Title: HOL1 Protein HOL1 in Saccharomyces cerevisiae

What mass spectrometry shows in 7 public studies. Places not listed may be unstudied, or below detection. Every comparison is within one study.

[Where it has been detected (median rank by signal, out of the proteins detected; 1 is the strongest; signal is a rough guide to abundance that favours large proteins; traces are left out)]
- cultured cells	#2300 of 4100 (3 studies, 2300 to 3400)

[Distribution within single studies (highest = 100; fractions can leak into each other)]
- fractions of cultured cells: ER membranes, Rtn1 immunoisolation 100, carbonate-washed membranes 89, crude membranes 55, whole 32
- fractions of cultured cells: 6,000 g pellet 100, 3,000 g pellet 81, 12,000 g pellet 77, 1,000 g pellet 65, down to 24,000 g pellet 26

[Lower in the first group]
- desiccated and rehydrated soluble fraction vs total lysate, in clarified lysate of Saccharomyces cerevisiae BY4742 cells from log-phase culture: 3.9x (n=3)

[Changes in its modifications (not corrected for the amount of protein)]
- S287 phosphorylation (P53389): nitrogen starvation vs exponential growth, wild type, in Saccharomyces cerevisiae wild-type cells grown in synthetic dextrose complete medium: 5.6x higher (n=6)
- T288 phosphorylation (P53389): rapamycin for 1 h vs untreated, in npr1 deletion cells, in Saccharomyces cerevisiae cells grown in synthetic dextrose complete medium: 2.1x higher (n=3)
- T288 phosphorylation (P53389): nitrogen starvation vs exponential growth, wild type, in Saccharomyces cerevisiae wild-type cells grown in synthetic dextrose complete medium: 1.5x higher (n=6)